## Neurospora crassa NCU08882 NAD binding Rossmann fold oxidoreductase

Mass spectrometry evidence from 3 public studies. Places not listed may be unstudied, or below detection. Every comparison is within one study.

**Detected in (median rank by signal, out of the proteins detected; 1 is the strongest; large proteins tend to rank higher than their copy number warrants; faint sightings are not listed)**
cultured cells | rank 330 of 3200 (2 studies, 260 to 400)
mycelium | rank 370 of 3600 (1 study)
conidia | rank 810 of 3600 (1 study)